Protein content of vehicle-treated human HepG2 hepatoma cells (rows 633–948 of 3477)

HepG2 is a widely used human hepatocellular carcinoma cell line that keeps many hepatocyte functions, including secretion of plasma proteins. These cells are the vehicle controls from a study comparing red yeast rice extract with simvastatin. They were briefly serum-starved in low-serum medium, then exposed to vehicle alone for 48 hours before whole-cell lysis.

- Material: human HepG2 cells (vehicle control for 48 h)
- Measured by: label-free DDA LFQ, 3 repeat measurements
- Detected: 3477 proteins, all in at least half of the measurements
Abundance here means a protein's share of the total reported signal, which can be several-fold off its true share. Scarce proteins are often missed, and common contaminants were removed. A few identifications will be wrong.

rank,gene,protein id,name,amount (%)
633,NAP1L4,Q99733,Nucleosome assembly protein 1-like 4,0.032
634,PREP,P48147,Prolyl endopeptidase,0.032
635,CRKL,P46109,Crk-like protein,0.032
636,UBE2N/UBE2NL,P61088,Ubiquitin-conjugating enzyme E2 N,0.031
637,TARDBP,Q13148,TAR DNA-binding protein 43,0.031
638,ACOT7,O00154,Cytosolic acyl coenzyme A thioester hydrolase,0.031
639,ZC3HAV1,Q7Z2W4,Zinc finger CCCH-type antiviral protein 1,0.031
640,SERPINB6,P35237,Serpin B6,0.031
641,PYGL,P06737,"Glycogen phosphorylase, liver form",0.031
642,DNAJB11,Q9UBS4,DnaJ homolog subfamily B member 11,0.031
643,CNBP,P62633,CCHC-type zinc finger nucleic acid binding protein,0.031
644,BZW1,Q7L1Q6,eIF5-mimic protein 2,0.031
645,MYL1/MYL3,P05976,"Myosin light chain 1/3, skeletal muscle isoform",0.031
646,RAB7A,P51149,Ras-related protein Rab-7a,0.031
647,IDE,P14735,Insulin-degrading enzyme,0.031
648,ADSL,P30566,Adenylosuccinate lyase,0.031
649,GLS,O94925,"Glutaminase kidney isoform, mitochondrial",0.031
650,UQCRH,P07919,"Cytochrome b-c1 complex subunit 6, mitochondrial",0.031
651,IARS2,Q9NSE4,"Isoleucine--tRNA ligase, mitochondrial",0.031
652,LMAN1,P49257,Protein ERGIC-53,0.031
653,NANS,Q9NR45,N-acetylneuraminate-9-phosphate synthase,0.03
654,FUBP3,Q96I24,Far upstream element-binding protein 3,0.03
655,KHDRBS1,Q07666,"KH domain-containing, RNA-binding, signal transduction-associated protein 1",0.03
656,ACTR1A,P61163,Alpha-centractin,0.03
657,ATP5IF1,Q9UII2,"ATPase inhibitor, mitochondrial",0.03
658,GFPT1,Q06210,Glutamine--fructose-6-phosphate aminotransferase [isomerizing] 1,0.03
659,SFXN1,Q9H9B4,Sideroflexin-1,0.03
660,DNAJA2,O60884,DnaJ homolog subfamily A member 2,0.03
661,EIF3D,O15371,Eukaryotic translation initiation factor 3 subunit D,0.03
662,TMED10,P49755,Transmembrane emp24 domain-containing protein 10,0.03
663,FARSB,Q9NSD9,Phenylalanine--tRNA ligase beta subunit,0.03
664,DNAJC8,O75937,DnaJ homolog subfamily C member 8,0.03
665,CRIP1,P50238,Cysteine-rich protein 1,0.03
666,NAPA,P54920,Alpha-soluble NSF attachment protein,0.03
667,NAP1L1,P55209,Nucleosome assembly protein 1-like 1,0.03
668,MTDH,Q86UE4,Protein LYRIC,0.03
669,COX5A,P20674,"Cytochrome c oxidase subunit 5A, mitochondrial",0.03
670,RCC1,P18754,Regulator of chromosome condensation,0.03
671,MGST3,O14880,"Glutathione S-transferase 3, mitochondrial",0.029
672,CYRIB,Q9NUQ9,CYFIP-related Rac1 interactor B,0.029
673,ERP29,P30040,Endoplasmic reticulum resident protein 29,0.029
674,MX1,P20591,Interferon-induced GTP-binding protein Mx1,0.029
675,ABCE1,P61221,ATP-binding cassette sub-family E member 1,0.029
676,PHF6,Q8IWS0,PHD finger protein 6,0.029
677,LGALS3BP,Q08380,Galectin-3-binding protein,0.029
678,OXSR1,O95747,Serine/threonine-protein kinase OSR1,0.029
679,PAK2,Q13177,Serine/threonine-protein kinase PAK 2,0.029
680,SF3A3,Q12874,Splicing factor 3A subunit 3,0.029
681,BASP1,P80723,Brain acid soluble protein 1,0.029
682,EEA1,Q15075,Early endosome antigen 1,0.029
683,RTN3,O95197,Reticulon-3,0.029
684,PAFAH1B2,P68402,Platelet-activating factor acetylhydrolase IB subunit alpha2,0.029
685,TXNDC17,Q9BRA2,Thioredoxin domain-containing protein 17,0.029
686,ALCAM,Q13740,CD166 antigen,0.029
687,UAP1,Q16222,UDP-N-acetylhexosamine pyrophosphorylase,0.029
688,NNMT,P40261,Nicotinamide N-methyltransferase,0.028
689,SPAG9,O60271,C-Jun-amino-terminal kinase-interacting protein 4,0.028
690,COX2,A0A346M047,Cytochrome c oxidase subunit 2,0.028
691,EHD1,Q9H4M9,EH domain-containing protein 1,0.028
692,UGGT1,Q9NYU2,UDP-glucose:glycoprotein glucosyltransferase 1,0.028
693,ETFA,P13804,"Electron transfer flavoprotein subunit alpha, mitochondrial",0.028
694,SF1,Q15637,Splicing factor 1,0.028
695,TPD52L2,O43399,Tumor protein D54,0.028
696,RAI14,Q9P0K7,Ankycorbin,0.028
697,S100A10,P60903,Protein S100-A10,0.028
698,NAMPT,P43490,Nicotinamide phosphoribosyltransferase,0.028
699,SMS,P52788,Spermine synthase,0.028
700,RAB2A,P61019,Ras-related protein Rab-2A,0.028
701,RTRAF,Q9Y224,"RNA transcription, translation and transport factor protein",0.028
702,LMAN2,Q12907,Vesicular integral-membrane protein VIP36,0.028
703,CPNE3,O75131,Copine-3,0.028
704,FKBP10,Q96AY3,Peptidyl-prolyl cis-trans isomerase FKBP10,0.028
705,GNB1,P62873,Guanine nucleotide-binding protein G(I)/G(S)/G(T) subunit beta-1,0.028
706,SRSF6,A0A590UJK4,Serine and arginine rich splicing factor 6,0.028
707,PLOD1,Q02809,"Procollagen-lysine,2-oxoglutarate 5-dioxygenase 1",0.028
708,ADK,P55263,Adenosine kinase,0.027
709,GLRX3,O76003,Glutaredoxin-3,0.027
710,UBR4,Q5T4S7,E3 ubiquitin-protein ligase UBR4,0.027
711,SAE1,Q9UBE0,SUMO-activating enzyme subunit 1,0.027
712,UCHL3,P15374,Ubiquitin carboxyl-terminal hydrolase isozyme L3,0.027
713,AIMP1,Q12904,Aminoacyl tRNA synthase complex-interacting multifunctional protein 1,0.027
714,MPST,P25325,3-mercaptopyruvate sulfurtransferase,0.027
715,P3H1,Q32P28,Prolyl 3-hydroxylase 1,0.027
716,TPP1,O14773,Tripeptidyl-peptidase 1,0.027
717,ARF4,P18085,ADP-ribosylation factor 4,0.027
718,EIF3H,O15372,Eukaryotic translation initiation factor 3 subunit H,0.027
719,PBXIP1,Q96AQ6,Pre-B-cell leukemia transcription factor-interacting protein 1,0.027
720,TECR,Q9NZ01,Very-long-chain enoyl-CoA reductase,0.027
721,NSF,A0A994J5K9,Vesicle-fusing ATPase,0.027
722,ATP6V1A,P38606,V-type proton ATPase catalytic subunit A,0.027
723,AGPS,O00116,"Alkyldihydroxyacetonephosphate synthase, peroxisomal",0.027
724,NUDT21,O43809,Cleavage and polyadenylation specificity factor subunit 5,0.027
725,PEPD,P12955,Xaa-Pro dipeptidase,0.026
726,EIF3F,O00303,Eukaryotic translation initiation factor 3 subunit F,0.026
727,CRIP2,P52943,Cysteine-rich protein 2,0.026
728,CUL4B,Q13620,Cullin-4B,0.026
729,SCRN1,Q12765,Secernin-1,0.026
730,NAXE,Q8NCW5,NAD(P)H-hydrate epimerase,0.026
731,RPS24,P62847,Small ribosomal subunit protein eS24,0.026
732,CCAR2,Q8N163,Cell cycle and apoptosis regulator protein 2,0.026
733,GDI1,P31150,Rab GDP dissociation inhibitor alpha,0.026
734,DLST,P36957,"Dihydrolipoyllysine-residue succinyltransferase component of 2-oxoglutarate dehydrogenase complex, mitochondrial",0.026
735,APEH,P13798,Acylamino-acid-releasing enzyme,0.026
736,TNKS1BP1,Q9C0C2,182 kDa tankyrase-1-binding protein,0.026
737,ERH,P84090,Enhancer of rudimentary homolog,0.026
738,C1QBP,Q07021,"Complement component 1 Q subcomponent-binding protein, mitochondrial",0.026
739,BOLA2,Q9H3K6,BolA-like protein 2,0.026
740,PLAA,Q9Y263,Phospholipase A-2-activating protein,0.026
741,BUB3,O43684,Mitotic checkpoint protein BUB3,0.026
742,AK1,P00568,Adenylate kinase isoenzyme 1,0.025
743,ACSL4,O60488,Long-chain-fatty-acid--CoA ligase 4,0.025
744,CNP,P09543,"2',3'-cyclic-nucleotide 3'-phosphodiesterase",0.025
745,SLIRP,Q9GZT3,"SRA stem-loop-interacting RNA-binding protein, mitochondrial",0.025
746,EBP,Q15125,"3-beta-hydroxysteroid-Delta(8),Delta(7)-isomerase",0.025
747,LRRFIP1,Q32MZ4,Leucine-rich repeat flightless-interacting protein 1,0.025
748,AP2A1,O95782,AP-2 complex subunit alpha-1,0.025
749,SNRPG/SNRPGP15,P62308,Small nuclear ribonucleoprotein G,0.025
750,FKBP2,P26885,Peptidyl-prolyl cis-trans isomerase FKBP2,0.025
751,COMT,P21964,Catechol O-methyltransferase,0.025
752,SRP68,Q9UHB9,Signal recognition particle subunit SRP68,0.025
753,CLINT1,Q14677,Clathrin interactor 1,0.025
754,AHSA1,O95433,Activator of 90 kDa heat shock protein ATPase homolog 1,0.025
755,PEA15,Q15121,Astrocytic phosphoprotein PEA-15,0.025
756,SKP1,P63208,S-phase kinase-associated protein 1,0.025
757,FTH1,P02794,Ferritin heavy chain,0.025
758,RPS15A,P62244,Small ribosomal subunit protein uS8,0.025
759,CD109,Q6YHK3,CD109 antigen,0.025
760,UBA6,A0AVT1,Ubiquitin-like modifier-activating enzyme 6,0.025
761,STAU1,O95793,Double-stranded RNA-binding protein Staufen homolog 1,0.025
762,MTPN,P58546,Myotrophin,0.025
763,TMSB4X,P62328,Thymosin beta-4,0.025
764,CTNNB1,P35222,Catenin beta-1,0.024
765,NIPSNAP1,Q9BPW8,Protein NipSnap homolog 1,0.024
766,RBM8A,Q9Y5S9,RNA-binding protein 8A,0.024
767,ABCF1,Q8NE71,ATP-binding cassette sub-family F member 1,0.024
768,RRP12,Q5JTH9,RRP12-like protein,0.024
769,ETF1,P62495,Eukaryotic peptide chain release factor subunit 1,0.024
770,GRPEL1,Q9HAV7,"GrpE protein homolog 1, mitochondrial",0.024
771,USP9X,Q93008,Ubiquitin carboxyl-terminal hydrolase 9X,0.024
772,PPP1CA,P62136,Serine/threonine-protein phosphatase PP1-alpha catalytic subunit,0.024
773,MCM6,Q14566,DNA replication licensing factor MCM6,0.024
774,ITPA,Q9BY32,Inosine triphosphate pyrophosphatase,0.024
775,HTRA1,Q92743,Serine protease HTRA1,0.024
776,ANP32E,Q9BTT0,Acidic leucine-rich nuclear phosphoprotein 32 family member E,0.024
777,PITPNB,P48739,Phosphatidylinositol transfer protein beta isoform,0.024
778,NMT1,P30419,Glycylpeptide N-tetradecanoyltransferase 1,0.024
779,SCP2,P22307,Sterol carrier protein 2,0.023
780,IDH3A,P50213,"Isocitrate dehydrogenase [NAD] subunit alpha, mitochondrial",0.023
781,EIF4A2,Q14240,Eukaryotic initiation factor 4A-II,0.023
782,HSD17B4,P51659,Peroxisomal multifunctional enzyme type 2,0.023
783,VPS29,Q9UBQ0,Vacuolar protein sorting-associated protein 29,0.023
784,CMPK1,P30085,UMP-CMP kinase,0.023
785,USP7,Q93009,Ubiquitin carboxyl-terminal hydrolase 7,0.023
786,PLXNB2,O15031,Plexin-B2,0.023
787,PDHB,P11177,"Pyruvate dehydrogenase E1 component subunit beta, mitochondrial",0.023
788,VAPB,O95292,Vesicle-associated membrane protein-associated protein B/C,0.023
789,NHERF1,O14745,Na(+)/H(+) exchange regulatory cofactor NHE-RF1,0.023
790,U2AF1,Q01081,Splicing factor U2AF 35 kDa subunit,0.023
791,CD151,P48509,CD151 antigen,0.023
792,CAVIN3,Q969G5,Caveolae-associated protein 3,0.023
793,APOL2,Q9BQE5,Apolipoprotein L2,0.023
794,SERPINB5,P36952,Serpin B5,0.023
795,NME2,P22392,Nucleoside diphosphate kinase B,0.023
796,TOMM70,O94826,Mitochondrial import receptor subunit TOM70,0.023
797,BSG,P35613,Basigin,0.022
798,TMED9,Q9BVK6,Transmembrane emp24 domain-containing protein 9,0.022
799,MOGS,Q13724,Mannosyl-oligosaccharide glucosidase,0.022
800,ACSS2,Q9NR19,"Acetyl-coenzyme A synthetase, cytoplasmic",0.022
801,MYDGF,Q969H8,Myeloid-derived growth factor,0.022
802,ZYX,Q15942,Zyxin,0.022
803,HMGCS1,Q01581,"Hydroxymethylglutaryl-CoA synthase, cytoplasmic",0.022
804,B4DLN1,B4DLN1,Mitochondrial dicarboxylate carrier,0.022
805,EDF1,O60869,Endothelial differentiation-related factor 1,0.022
806,MTA2,O94776,Metastasis-associated protein MTA2,0.022
807,PPME1,Q9Y570,Protein phosphatase methylesterase 1,0.022
808,ATL3,Q6DD88,Atlastin-3,0.022
809,TMOD3,Q9NYL9,Tropomodulin-3,0.022
810,HSP90AB2P,Q58FF8,Putative heat shock protein HSP 90-beta 2,0.022
811,TUBB6,Q9BUF5,Tubulin beta-6 chain,0.022
812,CD2AP,Q9Y5K6,CD2-associated protein,0.022
813,DKFZp781C0423,Q68DD9,RNA-binding protein 39,0.022
814,RPS28,P62857,Small ribosomal subunit protein eS28,0.022
815,FHL2,Q14192,Four and a half LIM domains protein 2,0.022
816,HMGA1,P17096,High mobility group protein HMG-I/HMG-Y,0.022
817,TOMM40,O96008,Mitochondrial import receptor subunit TOM40 homolog,0.022
818,DYNC1LI1,Q9Y6G9,Cytoplasmic dynein 1 light intermediate chain 1,0.022
819,RHOA,P61586,Transforming protein RhoA,0.022
820,SNX3,O60493,Sorting nexin-3,0.022
821,SERPINB1,P30740,Leukocyte elastase inhibitor,0.022
822,NUTF2,P61970,Nuclear transport factor 2,0.022
823,RBM25,P49756,RNA-binding protein 25,0.022
824,SLC29A1,Q99808,Equilibrative nucleoside transporter 1,0.022
825,PEBP1,P30086,Phosphatidylethanolamine-binding protein 1,0.022
826,MARCKSL1,P49006,MARCKS-related protein,0.022
827,U2AF2,P26368,Splicing factor U2AF 65 kDa subunit,0.022
828,LARP1,Q6PKG0,La-related protein 1,0.022
829,PITRM1,Q5JRX3,"Presequence protease, mitochondrial",0.022
830,UFC1,Q9Y3C8,Ubiquitin-fold modifier-conjugating enzyme 1,0.022
831,NDUFV1,P49821,"NADH dehydrogenase [ubiquinone] flavoprotein 1, mitochondrial",0.021
832,SARS1,P49591,"Serine--tRNA ligase, cytoplasmic",0.021
833,NDUFS3,O75489,"NADH dehydrogenase [ubiquinone] iron-sulfur protein 3, mitochondrial",0.021
834,PSMB3,P49720,Proteasome subunit beta type-3,0.021
835,SSRP1,Q08945,FACT complex subunit SSRP1,0.021
836,DNAJC7,Q99615,DnaJ homolog subfamily C member 7,0.021
837,TWF1,Q12792,Twinfilin-1,0.021
838,CSDE1,A0A8I5KXH5,Cold shock domain-containing protein E1,0.021
839,MRTO4,Q9UKD2,mRNA turnover protein 4 homolog,0.021
840,GSTK1,Q9Y2Q3,Glutathione S-transferase kappa 1,0.021
841,TNPO1,Q92973,Transportin-1,0.021
842,SNX2,O60749,Sorting nexin-2,0.021
843,ATP5F1D,P30049,"ATP synthase F(1) complex subunit delta, mitochondrial",0.021
844,ARPC5,O15511,Actin-related protein 2/3 complex subunit 5,0.021
845,PDLIM7,Q9NR12,PDZ and LIM domain protein 7,0.021
846,CTPS1,P17812,CTP synthase 1,0.021
847,RPS27A,P62979,Ubiquitin-ribosomal protein eS31 fusion protein,0.021
848,TKFC,Q3LXA3,Triokinase/FMN cyclase,0.021
849,CKAP5,Q14008,Cytoskeleton-associated protein 5,0.021
850,ARHGAP1,Q07960,Rho GTPase-activating protein 1,0.021
851,COL6A1,P12109,Collagen alpha-1(VI) chain,0.021
852,DECR1,Q16698,"2,4-dienoyl-CoA reductase [(3E)-enoyl-CoA-producing], mitochondrial",0.021
853,SUCLG1,P53597,"Succinate--CoA ligase [ADP/GDP-forming] subunit alpha, mitochondrial",0.021
854,ITPR3,Q14573,"Inositol 1,4,5-trisphosphate-gated calcium channel ITPR3",0.021
855,RO60,P10155,RNA-binding protein RO60,0.021
856,SRP72,O76094,Signal recognition particle subunit SRP72,0.02
857,SNRPB,Q66K91,Small nuclear ribonucleoprotein-associated protein,0.02
858,UBXN1,Q04323,UBX domain-containing protein 1,0.02
859,SRPRB,Q9Y5M8,Signal recognition particle receptor subunit beta,0.02
860,SEPTIN8,Q92599,Septin-8,0.02
861,S100A11,P31949,Protein S100-A11,0.02
862,FARSA,Q9Y285,Phenylalanine--tRNA ligase alpha subunit,0.02
863,NUP93,Q8N1F7,Nuclear pore complex protein Nup93,0.02
864,NCEH1,Q6PIU2,Neutral cholesterol ester hydrolase 1,0.02
865,ETHE1,O95571,"Persulfide dioxygenase ETHE1, mitochondrial",0.02
866,DKC1,O60832,H/ACA ribonucleoprotein complex subunit DKC1,0.02
867,PPP1R12A,O14974,Protein phosphatase 1 regulatory subunit 12A,0.02
868,BPNT1,O95861,"3'(2'),5'-bisphosphate nucleotidase 1",0.02
869,FXR1,P51114,RNA-binding protein FXR1,0.02
870,MAT2B,Q9NZL9,Methionine adenosyltransferase 2 subunit beta,0.02
871,EIF5,P55010,Eukaryotic translation initiation factor 5,0.02
872,EBNA1BP2,Q99848,Probable rRNA-processing protein EBP2,0.02
873,TMEM109,Q9BVC6,Voltage-gated monoatomic cation channel TMEM109,0.02
874,SDHB,P21912,"Succinate dehydrogenase [ubiquinone] iron-sulfur subunit, mitochondrial",0.02
875,RDH11,Q8TC12,Retinol dehydrogenase 11,0.02
876,PDCD5,O14737,Programmed cell death protein 5,0.02
877,BLVRA,P53004,Biliverdin reductase A,0.02
878,INTS7,Q9NVH2,Integrator complex subunit 7,0.02
879,NSUN2,Q08J23,RNA cytosine C(5)-methyltransferase NSUN2,0.02
880,PGLS,O95336,6-phosphogluconolactonase,0.02
881,CCDC47,Q96A33,PAT complex subunit CCDC47,0.02
882,PSMD5,Q16401,26S proteasome non-ATPase regulatory subunit 5,0.02
883,OXCT1,P55809,"Succinyl-CoA:3-ketoacid coenzyme A transferase 1, mitochondrial",0.02
884,LIMS1,P48059,LIM and senescent cell antigen-like-containing domain protein 1,0.02
885,SEC23IP,Q9Y6Y8,SEC23-interacting protein,0.02
886,DNAJB1,P25685,DnaJ homolog subfamily B member 1,0.02
887,SNX12,Q9UMY4,Sorting nexin-12,0.02
888,SRI,P30626,Sorcin,0.02
889,CERS2,Q96G23,Ceramide synthase 2,0.019
890,SNU13,P55769,NHP2-like protein 1,0.019
891,RAB5C,P51148,Ras-related protein Rab-5C,0.019
892,VPS26A,O75436,Vacuolar protein sorting-associated protein 26A,0.019
893,FAM162A,Q96A26,Protein FAM162A,0.019
894,JUP,P14923,Junction plakoglobin,0.019
895,HM13,Q8TCT9,Signal peptide peptidase,0.019
896,RAC1,P63000,Ras-related C3 botulinum toxin substrate 1,0.019
897,DKFZp686M0430,Q5CZB5,Uncharacterized protein DKFZp686M0430,0.019
898,ENO2,P09104,Gamma-enolase,0.019
899,ETFB,P38117,Electron transfer flavoprotein subunit beta,0.019
900,ILK,Q13418,Scaffold protein ILK,0.019
901,KRT7,P08729,"Keratin, type II cytoskeletal 7",0.019
902,POR,P16435,NADPH--cytochrome P450 reductase,0.019
903,RRBP1,Q9P2E9,Ribosome-binding protein 1,0.019
904,HNRNPH2,P55795,Heterogeneous nuclear ribonucleoprotein H2,0.019
905,PDXK,O00764,Pyridoxal kinase,0.019
906,EWSR1,Q01844,RNA-binding protein EWS,0.019
907,NDRG3,Q9UGV2,Protein NDRG3,0.019
908,TOMM34,Q15785,Mitochondrial import receptor subunit TOM34,0.019
909,PTPN1,P18031,Tyrosine-protein phosphatase non-receptor type 1,0.019
910,RPL36,Q9Y3U8,Large ribosomal subunit protein eL36,0.019
911,EIF4G2,P78344,Eukaryotic translation initiation factor 4 gamma 2,0.019
912,IDH2,P48735,"Isocitrate dehydrogenase [NADP], mitochondrial",0.019
913,TCEA1,P23193,Transcription elongation factor A protein 1,0.019
914,MOB1A/MOB1B,Q9H8S9,MOB kinase activator 1A,0.019
915,ATXN10,Q9UBB4,Ataxin-10,0.019
916,THOP1,P52888,Thimet oligopeptidase,0.019
917,ACIN1,Q9UKV3,Apoptotic chromatin condensation inducer in the nucleus,0.019
918,SH3KBP1,Q96B97,SH3 domain-containing kinase-binding protein 1,0.019
919,ESYT2,A0FGR8,Extended synaptotagmin-2,0.019
920,TXNDC12,O95881,Thioredoxin domain-containing protein 12,0.019
921,RCN2,Q14257,Reticulocalbin-2,0.019
922,PHPT1,Q9NRX4,14 kDa phosphohistidine phosphatase,0.019
923,P4HA2,O15460,Prolyl 4-hydroxylase subunit alpha-2,0.019
924,PSMB7,Q99436,Proteasome subunit beta type-7,0.019
925,PSMD8,P48556,26S proteasome non-ATPase regulatory subunit 8,0.018
926,NOLC1,Q14978,Nucleolar and coiled-body phosphoprotein 1,0.018
927,FAF2,Q96CS3,FAS-associated factor 2,0.018
928,AP3D1,O14617,AP-3 complex subunit delta-1,0.018
929,APP,P05067,Amyloid-beta precursor protein,0.018
930,CPSF7,Q8N684,Cleavage and polyadenylation specificity factor subunit 7,0.018
931,OGDH,Q02218,2-oxoglutarate dehydrogenase complex component E1,0.018
932,DTD1,Q8TEA8,D-aminoacyl-tRNA deacylase 1,0.018
933,RPL3,P39023,Large ribosomal subunit protein uL3,0.018
934,FLII,Q13045,Protein flightless-1 homolog,0.018
935,CRELD2,Q6UXH1,Protein disulfide isomerase CRELD2,0.018
936,ACAA1,P09110,"3-ketoacyl-CoA thiolase, peroxisomal",0.018
937,SNX1,Q13596,Sorting nexin-1,0.018
938,COX5B,P10606,"Cytochrome c oxidase subunit 5B, mitochondrial",0.018
939,ME2,P23368,"NAD-dependent malic enzyme, mitochondrial",0.018
940,CNN3,Q15417,Calponin-3,0.018
941,IFITM3,Q01628,Interferon-induced transmembrane protein 3,0.018
942,MAGOH/MAGOHB,P61326,Protein mago nashi homolog,0.018
943,TPM4,P67936,Tropomyosin alpha-4 chain,0.018
944,SRM,P19623,Spermidine synthase,0.018
945,UQCRB,P14927,Cytochrome b-c1 complex subunit 7,0.018
946,FAM114A1,Q8IWE2,Protein NOXP20,0.018
947,NUP50,Q9UKX7,Nuclear pore complex protein Nup50,0.018
948,PRKAR2A,P13861,cAMP-dependent protein kinase type II-alpha regulatory subunit,0.018